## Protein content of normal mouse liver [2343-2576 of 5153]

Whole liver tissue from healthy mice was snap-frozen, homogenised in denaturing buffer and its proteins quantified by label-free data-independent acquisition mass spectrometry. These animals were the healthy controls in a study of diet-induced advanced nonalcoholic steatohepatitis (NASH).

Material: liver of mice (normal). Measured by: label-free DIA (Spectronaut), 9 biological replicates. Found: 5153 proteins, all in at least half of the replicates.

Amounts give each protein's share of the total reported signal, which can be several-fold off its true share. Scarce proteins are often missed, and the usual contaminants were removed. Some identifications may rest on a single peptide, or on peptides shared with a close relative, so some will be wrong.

| gene | accession | name | share (ppm) |
| --- | --- | --- | --- |
| Cyp2c38 | P56655 | Cytochrome P450 2C38 | 22 |
| Zmpste24 | Q80W54 | CAAX prenyl protease 1 homolog | 22 |
| Pex6 | Q99LC9 | Peroxisomal ATPase PEX6 | 22 |
| F9 | P16294 | Coagulation factor IX | 22 |
| Nrdc | Q8BHG1 | Nardilysin | 22 |
| Mocs2 | Q9Z224 | Molybdopterin synthase sulfur carrier subunit | 22 |
| Mcee | Q9D1I5 | Methylmalonyl-CoA epimerase, mitochondrial | 22 |
| Abcc3 | B2RX12 | ATP-binding cassette sub-family C member 3 | 22 |
| Ube2i | P63280 | SUMO-conjugating enzyme UBC9 | 22 |
| Lsm8 | Q6ZWM4 | U6 snRNA-associated Sm-like protein LSm8 | 22 |
| Clic6/Clic5 | Q8BHB9 | Chloride intracellular channel protein 6 | 22 |
| Crat | P47934 | Carnitine O-acetyltransferase | 22 |
| Dnm3 | Q8BZ98 | Dynamin-3 | 22 |
| Tollip | Q9QZ06 | Toll-interacting protein | 22 |
| Abhd16a | Q9Z1Q2 | Phosphatidylserine lipase ABHD16A | 22 |
| Eps8l2 | Q99K30 | Epidermal growth factor receptor kinase substrate 8-like protein 2 | 22 |
| Zbtb8os | Q505B7 | Protein archease | 22 |
| Chmp2a | Q9DB34 | Charged multivesicular body protein 2a | 22 |
| Plxnb2 | B2RXS4 | Plexin-B2 | 22 |
| Fbxo22 | Q78JE5 | F-box only protein 22 | 22 |
| Myadm | O35682 | Myeloid-associated differentiation marker | 22 |
| Chl1 | P70232 | Neural cell adhesion molecule L1-like protein | 22 |
| Gadd45gip1 | Q9CR59 | Large ribosomal subunit protein mL64 | 22 |
| Xpo1 | Q6P5F9 | Exportin-1 | 22 |
| Mcat | Q8R3F5 | Malonyl-CoA-acyl carrier protein transacylase, mitochondrial | 22 |
| Mvk | Q9R008 | Mevalonate kinase | 22 |
| Ckb | Q04447 | Creatine kinase B-type | 22 |
| Pitpna | P53810 | Phosphatidylinositol transfer protein alpha isoform | 22 |
| Chmp3 | Q9CQ10 | Charged multivesicular body protein 3 | 22 |
| Guk1 | Q64520 | Guanylate kinase | 22 |
| Aldh18a1 | Q9Z110 | Delta-1-pyrroline-5-carboxylate synthase | 22 |
| Stat5b | P42232 | Signal transducer and activator of transcription 5B | 22 |
| Kif1c | O35071 | Kinesin-like protein KIF1C | 22 |
| Tbcb | Q9D1E6 | Tubulin-folding cofactor B | 22 |
| Dync1i2 | O88487 | Cytoplasmic dynein 1 intermediate chain 2 | 22 |
| Ap3s1 | Q9DCR2 | AP-3 complex subunit sigma-1 | 22 |
| Ppox | P51175 | Protoporphyrinogen oxidase | 22 |
| Naa50 | Q6PGB6 | N-alpha-acetyltransferase 50 | 22 |
| Slc25a4 | P48962 | ADP/ATP translocase 1 | 22 |
| Mrpl58 | Q8R035 | Large ribosomal subunit protein mL62 | 22 |
| Csnk1a1 | Q8BK63 | Casein kinase I isoform alpha | 22 |
| Dnajb4 | Q9D832 | DnaJ homolog subfamily B member 4 | 22 |
| Nmi | O35309 | N-myc-interactor | 22 |
| Hmgb2 | P30681 | High mobility group protein B2 | 21 |
| Abcf2 | Q99LE6 | ATP-binding cassette sub-family F member 2 | 21 |
| Map1lc3b | Q9CQV6 | Microtubule-associated protein 1 light chain 3 beta | 21 |
| Tor1aip1 | Q921T2 | Torsin-1A-interacting protein 1 | 21 |
| Bpgm | P15327 | Bisphosphoglycerate mutase | 21 |
| Tlcd2 | Q8VC26 | TLC domain-containing protein 2 | 21 |
| Acp5 | Q05117 | Tartrate-resistant acid phosphatase type 5 | 21 |
| Stat3 | P42227 | Signal transducer and activator of transcription 3 | 21 |
| Crkl | P47941 | Crk-like protein | 21 |
| Cxadr | P97792 | Coxsackievirus and adenovirus receptor homolog | 21 |
| Sh3bgrl3 | Q91VW3 | SH3 domain-binding glutamic acid-rich-like protein 3 | 21 |
| Mrpl24 | Q9CQ06 | Large ribosomal subunit protein uL24m | 21 |
| Pex11g | Q6P6M5 | Peroxisomal membrane protein 11C | 21 |
| Dpm3 | Q9D1Q4 | Dolichol-phosphate mannosyltransferase subunit 3 | 21 |
| Pgm2 | Q7TSV4 | Phosphopentomutase | 21 |
| Abhd6 | Q8R2Y0 | Monoacylglycerol lipase ABHD6 | 21 |
| Mien1 | Q9CQ86 | Migration and invasion enhancer 1 | 21 |
| Cd1d1 | P11609 | Antigen-presenting glycoprotein CD1d1 | 21 |
| Cox20 | Q9D7J4 | Cytochrome c oxidase assembly protein COX20, mitochondrial | 21 |
| Atp6v1h | Q8BVE3 | V-type proton ATPase subunit H | 21 |
| Map2k2 | Q63932 | Dual specificity mitogen-activated protein kinase kinase 2 | 21 |
| Afdn | Q9QZQ1 | Afadin | 21 |
| Pik3ap1 | Q9EQ32 | Phosphoinositide 3-kinase adapter protein 1 | 21 |
| Emc7 | Q9EP72 | Endoplasmic reticulum membrane protein complex subunit 7 | 21 |
| Ergic2 | Q9CR89 | Endoplasmic reticulum-Golgi intermediate compartment protein 2 | 21 |
| Uba52 | P62984 | Ubiquitin-ribosomal protein eL40 fusion protein | 21 |
| C4bpa | P08607 | C4b-binding protein | 21 |
| Cpa1 | Q7TPZ8 | Carboxypeptidase A1 | 21 |
| Ostf1 | Q62422 | Osteoclast-stimulating factor 1 | 21 |
| Sphk2 | Q9JIA7 | Sphingosine kinase 2 | 21 |
| Tbrg4 | Q91YM4 | FAST kinase domain-containing protein 4 | 21 |
| Nqo1 | Q64669 | NAD(P)H dehydrogenase [quinone] 1 | 21 |
| Prorsd1 | Q9D820 | Prolyl-tRNA synthetase associated domain-containing protein 1 | 21 |
| Larp1 | Q6ZQ58 | La-related protein 1 | 21 |
| Rala | P63321 | Ras-related protein Ral-A | 21 |
| Tial1 | P70318 | Nucleolysin TIAR | 21 |
| Elovl3 | O35949 | Very long chain fatty acid elongase 3 | 21 |
| Pdxdc1 | Q99K01 | Pyridoxal-dependent decarboxylase domain-containing protein 1 | 21 |
| Man1b1 | A2AJ15 | Endoplasmic reticulum mannosyl-oligosaccharide 1,2-alpha-mannosidase | 21 |
| Reep5 | Q60870 | Receptor expression-enhancing protein 5 | 21 |
| Ndufaf1 | Q9CWX2 | Complex I intermediate-associated protein 30, mitochondrial | 21 |
| Ubxn4 | Q8VCH8 | UBX domain-containing protein 4 | 21 |
| Rbm3 | O89086 | RNA-binding protein 3 | 21 |
| Scamp1 | Q8K021 | Secretory carrier-associated membrane protein 1 | 21 |
| Atp6v0c | P63082 | V-type proton ATPase 16 kDa proteolipid subunit c | 21 |
| Apaf1 | O88879 | Apoptotic protease-activating factor 1 | 21 |
| Itga5 | P11688 | Integrin alpha-5 | 20 |
| Anp32e | P97822 | Acidic leucine-rich nuclear phosphoprotein 32 family member E | 20 |
| Dnah5 | Q8VHE6 | Dynein axonemal heavy chain 5 | 20 |
| Chtop | Q9CY57 | Chromatin target of PRMT1 protein | 20 |
| Trabd | Q99JY4 | TraB domain-containing protein | 20 |
| Pf4 | Q9Z126 | Platelet factor 4 | 20 |
| Col2a1 | P28481 | Collagen alpha-1(II) chain | 20 |
| Nedd4l | Q8CFI0 | E3 ubiquitin-protein ligase NEDD4-like | 20 |
| Mrpl22 | Q8BU88 | Large ribosomal subunit protein uL22m | 20 |
| Cds2 | Q99L43 | Phosphatidate cytidylyltransferase 2 | 20 |
| Atxn2 | O70305 | Ataxin-2 | 20 |
| Ecm1 | Q61508 | Extracellular matrix protein 1 | 20 |
| Slc39a14 | Q75N73 | Metal cation symporter ZIP14 | 20 |
| Mrps6 | P58064 | Small ribosomal subunit protein bS6m | 20 |
| Myrf | Q3UR85 | Myelin regulatory factor | 20 |
| Iba57 | Q8CAK1 | Iron-sulfur cluster assembly factor IBA57, mitochondrial | 20 |
| Cr1l | Q64735 | Complement component receptor 1-like protein | 20 |
| Ccdc25 | Q78PG9 | Coiled-coil domain-containing protein 25 | 20 |
| Mycbp | Q9EQS3 | c-Myc-binding protein | 20 |
| Pir | Q9D711 | Pirin | 20 |
| Uvrag | Q8K245 | UV radiation resistance-associated protein | 20 |
| Sec23ip | Q6NZC7 | SEC23-interacting protein | 20 |
| Efl1 | Q8C0D5 | Elongation factor-like GTPase 1 | 20 |
| Eif2b5 | Q8CHW4 | Translation initiation factor eIF2B subunit epsilon | 20 |
| Eml2 | Q7TNG5 | Echinoderm microtubule-associated protein-like 2 | 20 |
| Tmem160 | Q9D938 | Transmembrane protein 160 | 20 |
| Npc1 | O35604 | NPC intracellular cholesterol transporter 1 | 20 |
| Ubfd1 | Q78JW9 | Ubiquitin domain-containing protein UBFD1 | 20 |
| Tfr2 | Q9JKX3 | Transferrin receptor protein 2 | 20 |
| Gmppa | Q922H4 | Mannose-1-phosphate guanylyltransferase regulatory subunit alpha | 20 |
| Vamp5 | Q9Z2P8 | Vesicle-associated membrane protein 5 | 20 |
| Nedd8 | P29595 | Ubiquitin-like protein NEDD8 | 20 |
| Numb | Q9QZS3 | Protein numb homolog | 20 |
| Cnot6l | Q8VEG6 | CCR4-NOT transcription complex subunit 6-like | 20 |
| Mpv17 | P19258 | Mitochondrial inner membrane protein Mpv17 | 20 |
| Rnaset2a/Rnaset2b | C0HKG5 | Ribonuclease T2-A | 20 |
| Chkb | O55229 | Choline/ethanolamine kinase | 20 |
| Ssrp1 | Q08943 | FACT complex subunit SSRP1 | 20 |
| Bri3bp | Q8BXV2 | BRI3-binding protein | 20 |
| Mocos | Q14CH1 | Molybdenum cofactor sulfurase | 20 |
| Hmgb3 | O54879 | High mobility group protein B3 | 20 |
| Krt19 | P19001 | Keratin, type I cytoskeletal 19 | 20 |
| Cd82 | P40237 | CD82 antigen | 20 |
| Steap3 | Q8CI59 | Metalloreductase STEAP3 | 20 |
| Srd5a1 | Q68FF9 | 3-oxo-5-alpha-steroid 4-dehydrogenase 1 | 20 |
| Slc25a25 | A2ASZ8 | Mitochondrial adenyl nucleotide antiporter SLC25A25 | 20 |
| Tmed2 | Q9R0Q3 | Transmembrane emp24 domain-containing protein 2 | 20 |
| Emc10 | Q3TAS6 | ER membrane protein complex subunit 10 | 20 |
| Naa15 | Q80UM3 | N-alpha-acetyltransferase 15, NatA auxiliary subunit | 20 |
| Ndufb2 | Q9CPU2 | NADH dehydrogenase [ubiquinone] 1 beta subcomplex subunit 2, mitochondrial | 20 |
| Mta2 | Q9R190 | Metastasis-associated protein MTA2 | 20 |
| Bst2 | Q8R2Q8 | Bone marrow stromal antigen 2 | 20 |
| Taok1 | Q5F2E8 | Serine/threonine-protein kinase TAO1 | 20 |
| Phpt1 | Q9DAK9 | 14 kDa phosphohistidine phosphatase | 20 |
| Etnk2 | A7MCT6 | Ethanolamine kinase 2 | 20 |
| Lclat1 | Q3UN02 | Lysocardiolipin acyltransferase 1 | 20 |
| Ddx17 | Q501J6 | Probable ATP-dependent RNA helicase DDX17 | 20 |
| Eps15 | P42567 | Epidermal growth factor receptor substrate 15 | 20 |
| Palmd | Q9JHU2 | Palmdelphin | 20 |
| S100a8 | P27005 | Protein S100-A8 | 20 |
| Fndc3a | Q8BX90 | Fibronectin type-III domain-containing protein 3A | 19 |
| Ppp6c | Q9CQR6 | Serine/threonine-protein phosphatase 6 catalytic subunit | 19 |
| Hdhd2 | Q3UGR5 | Haloacid dehalogenase-like hydrolase domain-containing protein 2 | 19 |
| Naa10 | Q9QY36 | N-alpha-acetyltransferase 10 | 19 |
| Dtd2 | Q8BHA3 | D-aminoacyl-tRNA deacylase 2 | 19 |
| Pex11b | Q9Z210 | Peroxisomal membrane protein 11B | 19 |
| Micos13 | Q8R404 | MICOS complex subunit MIC13 | 19 |
| Spta1 | P08032 | Spectrin alpha chain, erythrocytic 1 | 19 |
| Timm22 | Q9CQ85 | Mitochondrial import inner membrane translocase subunit Tim22 | 19 |
| Abracl | Q4KML4 | Costars family protein ABRACL | 19 |
| Dtd1 | Q9DD18 | D-aminoacyl-tRNA deacylase 1 | 19 |
| Mrps30 | Q9D0G0 | Large ribosomal subunit protein mL65 | 19 |
| Slco2b1 | Q8BXB6 | Solute carrier organic anion transporter family member 2B1 | 19 |
| Chmp4b | Q9D8B3 | Charged multivesicular body protein 4b | 19 |
| Washc5 | Q8C2E7 | WASH complex subunit 5 | 19 |
| Parl | Q5XJY4 | Presenilin-associated rhomboid-like protein, mitochondrial | 19 |
| Smpdl3a | P70158 | Cyclic GMP-AMP phosphodiesterase SMPDL3A | 19 |
| Chd2 | E9PZM4 | Chromodomain-helicase-DNA-binding protein 2 | 19 |
| Metap1 | Q8BP48 | Methionine aminopeptidase 1 | 19 |
| Mrps2 | Q924T2 | Small ribosomal subunit protein uS2m | 19 |
| Ipo7 | Q9EPL8 | Importin-7 | 19 |
| Znf207 | Q9JMD0 | BUB3-interacting and GLEBS motif-containing protein ZNF207 | 19 |
| Timmdc1 | Q8BUY5 | Complex I assembly factor TIMMDC1, mitochondrial | 19 |
| Coa7 | Q921H9 | Cytochrome c oxidase assembly factor 7 | 19 |
| Srrm1 | Q52KI8 | Serine/arginine repetitive matrix protein 1 | 19 |
| Fermt3 | Q8K1B8 | Fermitin family homolog 3 | 19 |
| Ppp5c | Q60676 | Serine/threonine-protein phosphatase 5 | 19 |
| Creld1 | Q91XD7 | Protein disulfide isomerase Creld1 | 19 |
| Vamp2 | P63044 | Vesicle-associated membrane protein 2 | 19 |
| Bzw2 | Q91VK1 | eIF5-mimic protein 1 | 19 |
| Sirt2 | Q8VDQ8 | NAD-dependent protein deacetylase sirtuin-2 | 19 |
| Nhlrc2 | Q8BZW8 | NHL repeat-containing protein 2 | 19 |
| Lmf2 | Q8C3X8 | Lipase maturation factor 2 | 19 |
| Nif3l1 | Q9EQ80 | NIF3-like protein 1 | 19 |
| Lsr | Q99KG5 | Lipolysis-stimulated lipoprotein receptor | 19 |
| Manba | Q8K2I4 | Beta-mannosidase | 19 |
| Cstf2 | Q8BIQ5 | Cleavage stimulation factor subunit 2 | 19 |
| Prkra | Q9WTX2 | Interferon-inducible double-stranded RNA-dependent protein kinase activator A | 19 |
| Phf20l1 | Q8CCJ9 | PHD finger protein 20-like protein 1 | 19 |
| Scamp4 | Q9JKV5 | Secretory carrier-associated membrane protein 4 | 19 |
| Timm10 | P62073 | Mitochondrial import inner membrane translocase subunit Tim10 | 19 |
| Bnip1 | Q6QD59 | Vesicle transport protein SEC20 | 19 |
| Samd9l | Q69Z37 | Sterile alpha motif domain-containing protein 9-like | 19 |
| Mrps14 | Q9CR88 | Small ribosomal subunit protein uS14m | 19 |
| Ecpas | Q6PDI5 | Proteasome adapter and scaffold protein ECM29 | 19 |
| Tspan9 | Q8BJU2 | Tetraspanin-9 | 19 |
| Lyz2 | P08905 | Lysozyme C-2 | 19 |
| Acyp1 | P56376 | Acylphosphatase-1 | 19 |
| Pfas | Q5SUR0 | Phosphoribosylformylglycinamidine synthase | 19 |
| Eea1 | Q8BL66 | Early endosome antigen 1 | 19 |
| Ctbp1 | O88712 | C-terminal-binding protein 1 | 19 |
| Maip1 | Q8BHE8 | m-AAA protease-interacting protein 1, mitochondrial | 19 |
| Phf5a | P83870 | PHD finger-like domain-containing protein 5A | 19 |
| Esyt1 | Q3U7R1 | Extended synaptotagmin-1 | 18 |
| Hbs1l | Q69ZS7 | HBS1-like protein | 18 |
| Tcea1 | P10711 | Transcription elongation factor A protein 1 | 18 |
| Rfc1 | P35601 | Replication factor C subunit 1 | 18 |
| Timm8b | P62077 | Mitochondrial import inner membrane translocase subunit Tim8 B | 18 |
| Supv3l1 | Q80YD1 | ATP-dependent RNA helicase SUPV3L1, mitochondrial | 18 |
| Siae | P70665 | Sialate O-acetylesterase | 18 |
| Skt | A2AQ25 | Sickle tail protein | 18 |
| Ppt2 | O35448 | Lysosomal thioesterase PPT2 | 18 |
| Nipsnap2 | O55126 | Protein NipSnap homolog 2 | 18 |
| Macf1 | Q9QXZ0 | Microtubule-actin cross-linking factor 1, isoforms 1/2/3/4 | 18 |
| Cul4b | A2A432 | Cullin-4B | 18 |
| Cisd3 | B1AR13 | CDGSH iron-sulfur domain-containing protein 3, mitochondrial | 18 |
| Mboat7 | Q8CHK3 | Membrane-bound acylglycerophosphatidylinositol O-acyltransferase MBOAT7 | 18 |
| Gnaq | P21279 | Guanine nucleotide-binding protein G(q) subunit alpha | 18 |
| Smad3 | Q8BUN5 | Mothers against decapentaplegic homolog 3 | 18 |
| Mrpl11 | Q9CQF0 | Large ribosomal subunit protein uL11m | 18 |
| Mesd | Q9ERE7 | LRP chaperone MESD | 18 |
| Oxa1l | Q8BGA9 | Mitochondrial inner membrane protein OXA1L | 18 |
| Ccar1 | Q8CH18 | Cell division cycle and apoptosis regulator protein 1 | 18 |
| Zc3hav1 | Q3UPF5 | Zinc finger CCCH-type antiviral protein 1 | 18 |
| Isca2 | Q9DCB8 | Iron-sulfur cluster assembly 2 homolog, mitochondrial | 18 |
| Slc7a2 | P18581 | Cationic amino acid transporter 2 | 18 |
| Timm8a1 | Q9WVA2 | Mitochondrial import inner membrane translocase subunit Tim8 A | 18 |
| Jagn1 | Q5XKN4 | Protein jagunal homolog 1 | 18 |
| Ormdl3 | Q9CPZ6 | ORM1-like protein 3 | 18 |
| Lamtor1 | Q9CQ22 | Ragulator complex protein LAMTOR1 | 18 |
| Prcp | Q7TMR0 | Lysosomal Pro-X carboxypeptidase | 18 |
| Sat2 | Q6P8J2 | Thialysine N-epsilon-acetyltransferase | 18 |
| Mospd2 | Q9CWP6 | Motile sperm domain-containing protein 2 | 18 |
| Aldoc | P05063 | Fructose-bisphosphate aldolase C | 18 |
| Odr4 | Q4PJX1 | Protein odr-4 homolog | 18 |